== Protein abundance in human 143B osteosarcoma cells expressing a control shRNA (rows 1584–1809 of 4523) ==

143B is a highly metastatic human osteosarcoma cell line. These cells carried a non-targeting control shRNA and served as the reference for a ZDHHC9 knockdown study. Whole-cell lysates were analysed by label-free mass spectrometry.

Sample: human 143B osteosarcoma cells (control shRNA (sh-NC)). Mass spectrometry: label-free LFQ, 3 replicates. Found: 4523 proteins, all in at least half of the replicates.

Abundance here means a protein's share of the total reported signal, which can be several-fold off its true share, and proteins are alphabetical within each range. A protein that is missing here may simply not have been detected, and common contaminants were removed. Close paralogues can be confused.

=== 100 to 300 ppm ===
• AGFG1, Arf-GAP domain and FG repeat-containing protein 1
• ANKRD28, Serine/threonine-protein phosphatase 6 regulatory ankyrin repeat subunit A
• ARHGEF1, Rho guanine nucleotide exchange factor 1
• ATOX1, Copper transport protein ATOX1
• CEP170, Centrosomal protein of 170 kDa
• CIAO1, Probable cytosolic iron-sulfur protein assembly protein CIAO1
• COPG2, Coatomer subunit gamma-2
• CRYBG1, Beta/gamma crystallin domain-containing protein 1
• CTNNBL1, Beta-catenin-like protein 1
• DBR1, Lariat debranching enzyme
• DECR1, 2,4-dienoyl-CoA reductase [(3E)-enoyl-CoA-producing], mitochondrial
• DIS3, Exosome complex exonuclease RRP44
• EIF2B5, Translation initiation factor eIF2B subunit epsilon
• EMG1, Ribosomal RNA small subunit methyltransferase NEP1
• GALNT2, Polypeptide N-acetylgalactosaminyltransferase 2
• GPHN, Gephyrin
• HDHD5, Haloacid dehalogenase-like hydrolase domain-containing 5
• HSD17B11, Estradiol 17-beta-dehydrogenase 11
• IDE, Insulin-degrading enzyme
• LDLR, Low-density lipoprotein receptor
• MACF1
• MCMBP, Mini-chromosome maintenance complex-binding protein
• MOB1A/MOB1B, MOB kinase activator 1A
• MRPS30, Large ribosomal subunit protein mL65
• NIBAN1, Protein Niban 1
• NKRF, NF-kappa-B-repressing factor
• PPP4C, Serine/threonine-protein phosphatase 4 catalytic subunit
• PRKAR1A, cAMP-dependent protein kinase type I-alpha regulatory subunit
• PRPSAP1, Phosphoribosyl pyrophosphate synthase-associated protein 1
• RAB22A, Ras-related protein Rab-22A
• RABEP1, Rab GTPase-binding effector protein 1
• RBBP7, Histone-binding protein RBBP7
• RPL38, Large ribosomal subunit protein eL38
• SCAF8, SR-related and CTD-associated factor 8
• SDF4, 45 kDa calcium-binding protein
• SMAP, Small acidic protein
• SRPRA, Signal recognition particle receptor subunit alpha
• SRPRB, Signal recognition particle receptor subunit beta
• THRAP3, Thyroid hormone receptor-associated protein 3
• TMSB15A/TMSB15B/TMSB15C, Thymosin beta-15A
• TNS3, Tensin-3
• TTLL12, Tubulin--tyrosine ligase-like protein 12
• TXNDC12, Thioredoxin domain-containing protein 12
• UBA3, NEDD8-activating enzyme E1 catalytic subunit
• UBL5, Ubiquitin-like protein 5
• UGDH, UDP-glucose 6-dehydrogenase
• UTP4, U3 small nucleolar RNA-associated protein 4 homolog

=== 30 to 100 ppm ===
• ABCF2, ATP-binding cassette sub-family F member 2
• ADRM1, Proteasomal ubiquitin receptor ADRM1
• AFG3L2, Mitochondrial inner membrane m-AAA protease component AFG3L2
• AHCTF1, Protein ELYS
• AK1, Adenylate kinase isoenzyme 1
• AKR1A1, Aldo-keto reductase family 1 member A1
• ALDH1A3, Retinaldehyde dehydrogenase 3
• ALDH3A2, Aldehyde dehydrogenase family 3 member A2
• APOBEC3C, DNA dC->dU-editing enzyme APOBEC-3C
• AQR, RNA helicase aquarius
• ARFGAP1, ADP-ribosylation factor GTPase-activating protein 1
• CAT, Catalase
• CAVIN3, Caveolae-associated protein 3
• CCDC124, Coiled-coil domain-containing protein 124
• CCNH, Cyclin-H
• CGGBP1, CGG triplet repeat-binding protein 1
• CLPP, ATP-dependent Clp protease proteolytic subunit, mitochondrial
• CMAS, N-acylneuraminate cytidylyltransferase
• CNPY2, Protein canopy homolog 2
• CORO1A, Coronin-1A
• CPSF7, Cleavage and polyadenylation specificity factor subunit 7
• CRK, Adapter molecule crk
• CRKL, Crk-like protein
• CRLF3, Cytokine receptor-like factor 3
• CYRIB, CYFIP-related Rac1 interactor B
• DCTN1, Dynactin subunit 1
• DCUN1D1, DCN1-like protein 1
• DDX50, ATP-dependent RNA helicase DDX50
• DHCR7, 7-dehydrocholesterol reductase
• DNAAF5, Dynein axonemal assembly factor 5
• DNAJC7, DnaJ homolog subfamily C member 7
• DRAP1, Dr1-associated corepressor
• DYNC1LI2, Cytoplasmic dynein 1 light intermediate chain 2
• ECH1, Delta(3,5)-Delta(2,4)-dienoyl-CoA isomerase, mitochondrial
• ECPAS, Proteasome adapter and scaffold protein ECM29
• EHBP1L1, EH domain-binding protein 1-like protein 1
• EIF2B2, Translation initiation factor eIF2B subunit beta
• EPHA2, Ephrin type-A receptor 2
• ESYT1, Extended synaptotagmin-1
• EXOSC5, Exosome complex component RRP46
• FAM3C, Protein FAM3C
• FRG1, Protein FRG1
• FTSJ3, pre-rRNA 2'-O-ribose RNA methyltransferase FTSJ3
• GATAD2A, Transcriptional repressor p66-alpha
• GDI1, Rab GDP dissociation inhibitor alpha
• GINS2, DNA replication complex GINS protein PSF2
• GMPPB, Mannose-1-phosphate guanylyltransferase catalytic subunit beta
• GSPT2, Eukaryotic peptide chain release factor GTP-binding subunit ERF3B
• GTF2F2, General transcription factor IIF subunit 2
• GYG1, Glycogenin-1
• H1-10, Histone H1.10
• HEATR1, HEAT repeat-containing protein 1
• HEXIM1, Protein HEXIM1
• HGH1, Protein HGH1 homolog
• HIBCH, 3-hydroxyisobutyryl-CoA hydrolase, mitochondrial
• HINT1, Adenosine 5'-monophosphoramidase HINT1
• HSD17B12, Very-long-chain 3-oxoacyl-CoA reductase
• HSPBP1, Hsp70-binding protein 1
• IDH3G, Isocitrate dehydrogenase [NAD] subunit gamma, mitochondrial
• IGBP1, Immunoglobulin-binding protein 1
• IRF2BP2, Interferon regulatory factor 2-binding protein 2
• ISYNA1, Inositol-3-phosphate synthase 1
• KCTD12, BTB/POZ domain-containing protein KCTD12
• KIF23, Kinesin-like protein KIF23
• KIF2C, Kinesin-like protein KIF2C
• LARP4B, La-related protein 4B
• LBR, Delta(14)-sterol reductase LBR
• LETM1, Mitochondrial proton/calcium exchanger protein
• LPCAT1, Lysophosphatidylcholine acyltransferase 1
• MAK16, Protein MAK16 homolog
• MAPK14, Mitogen-activated protein kinase 14
• MAT2B, Methionine adenosyltransferase 2 subunit beta
• METAP1, Methionine aminopeptidase 1
• MICAL1, [F-actin]-monooxygenase MICAL1
• MMS19, MMS19 nucleotide excision repair protein homolog
• MRPL18, Large ribosomal subunit protein uL18m
• MRPL19, Large ribosomal subunit protein bL19m
• MRPL2, Large ribosomal subunit protein uL2m
• MRPL49, Large ribosomal subunit protein mL49
• MRPS5, Small ribosomal subunit protein uS5m
• MRRF, Ribosome-recycling factor, mitochondrial
• MSH6, DNA mismatch repair protein Msh6
• MTX2, Metaxin-2
• MYG1, MYG1 exonuclease
• NAPA, Alpha-soluble NSF attachment protein
• NCBP2, Nuclear cap-binding protein subunit 2
• NCLN, BOS complex subunit NCLN
• NDUFS6, NADH dehydrogenase [ubiquinone] iron-sulfur protein 6, mitochondrial
• NELFCD, Negative elongation factor C/D
• NIFK, MKI67 FHA domain-interacting nucleolar phosphoprotein
• NOC3L, Nucleolar complex protein 3 homolog
• NPLOC4, Nuclear protein localization protein 4 homolog
• NRBP1, Nuclear receptor-binding protein
• NSF, Vesicle-fusing ATPase
• NUDCD2, NudC domain-containing protein 2
• NUDT1, Oxidized purine nucleoside triphosphate hydrolase
• OCIAD1, OCIA domain-containing protein 1
• OSBPL9, Oxysterol-binding protein-related protein 9
• PAF1, RNA polymerase II-associated factor 1 homolog
• PAIP1, Polyadenylate-binding protein-interacting protein 1
• PAM16, Mitochondrial import inner membrane translocase subunit TIM16
• PCYT2, Ethanolamine-phosphate cytidylyltransferase
• PDHX, Pyruvate dehydrogenase protein X component, mitochondrial
• PDS5A, Sister chromatid cohesion protein PDS5 homolog A
• PEA15, Astrocytic phosphoprotein PEA-15
• PHF6, PHD finger protein 6
• PLAA, Phospholipase A-2-activating protein
• PLCG1, 1-phosphatidylinositol 4,5-bisphosphate phosphodiesterase gamma-1
• PLOD2, Procollagen-lysine,2-oxoglutarate 5-dioxygenase 2
• PLRG1, Pleiotropic regulator 1
• PLS1, Plastin-1
• PNPT1, Polyribonucleotide nucleotidyltransferase 1, mitochondrial
• PPAN, Suppressor of SWI4 1 homolog
• PPIH, Peptidyl-prolyl cis-trans isomerase H
• PPM1A, Protein phosphatase 1A
• PPP1CB, Serine/threonine-protein phosphatase PP1-beta catalytic subunit
• PPP4R2, Serine/threonine-protein phosphatase 4 regulatory subunit 2
• PPP6R3, Serine/threonine-protein phosphatase 6 regulatory subunit 3
• PREX1, Phosphatidylinositol 3,4,5-trisphosphate-dependent Rac exchanger 1 protein
• PRNP
• PSMD5, 26S proteasome non-ATPase regulatory subunit 5
• PSMG1, Proteasome assembly chaperone 1
• PSMG3, Proteasome assembly chaperone 3
• PTCD3, Small ribosomal subunit protein mS39
• PTER, N-acetyltaurine hydrolase
• PTGFRN, Prostaglandin F2 receptor negative regulator
• PUM1, Pumilio homolog 1
• PURB, Transcriptional regulator protein Pur-beta
• RAB18, Ras-related protein Rab-18
• RAB35, Ras-related protein Rab-35
• RACGAP1, Rac GTPase-activating protein 1
• RAP1GDS1, Rap1 GTPase-GDP dissociation stimulator 1
• RAP2C, Ras-related protein Rap-2c
• RCN3, Reticulocalbin-3
• REXO2, Oligoribonuclease, mitochondrial
• RFC2, Replication factor C subunit 2
• RHEB, GTP-binding protein Rheb
• RO60, RNA-binding protein RO60
• RPE, Ribulose-phosphate 3-epimerase
• RPL36AL, Ribosomal protein eL42-like
• RPS26/RPS26P11, Small ribosomal subunit protein eS26
• RRP1B, Ribosomal RNA processing protein 1 homolog B
• RRP7A, Ribosomal RNA-processing protein 7 homolog A
• SH3BGRL, Adapter SH3BGRL
• SLC30A7, Zinc transporter 7
• SMNDC1, Survival of motor neuron-related-splicing factor 30
• SNX1, Sorting nexin-1
• SNX2, Sorting nexin-2
• SNX9, Sorting nexin-9
• SPAG9, C-Jun-amino-terminal kinase-interacting protein 4
• SPR, Sepiapterin reductase
• SRP54, Signal recognition particle subunit SRP54
• SRRM1, Serine/arginine repetitive matrix protein 1
• SRSF11, Serine/arginine-rich splicing factor 11
• SRSF5, Serine/arginine-rich splicing factor 5
• STK4, Serine/threonine-protein kinase 4
• STT3B, Dolichyl-diphosphooligosaccharide--protein glycosyltransferase subunit STT3B
• STX5, Syntaxin-5
• SWAP70, Switch-associated protein 70
• TATDN1, Deoxyribonuclease TATDN1
• TCERG1, Transcription elongation regulator 1
• THOC2, THO complex subunit 2
• THUMPD1, THUMP domain-containing protein 1
• TIMM50, Mitochondrial import inner membrane translocase subunit TIM50
• TMEM205, Transmembrane protein 205
• TOE1, Target of EGR1 protein 1
• TPP2, Tripeptidyl-peptidase 2
• TRMT61A, tRNA (adenine(58)-N(1))-methyltransferase catalytic subunit TRMT61A
• TUBA4A, Tubulin alpha-4A chain
• UAP1, UDP-N-acetylhexosamine pyrophosphorylase
• UBR7, Putative E3 ubiquitin-protein ligase UBR7
• UCHL5, Ubiquitin carboxyl-terminal hydrolase isozyme L5
• USO1, General vesicular transport factor p115
• UTP3, Something about silencing protein 10
• WDR11, WD repeat-containing protein 11
• WDR18, WD repeat-containing protein 18
• WDR75, WD repeat-containing protein 75
• XAB2, Pre-mRNA-splicing factor SYF1
• YLPM1, YLP motif-containing protein 1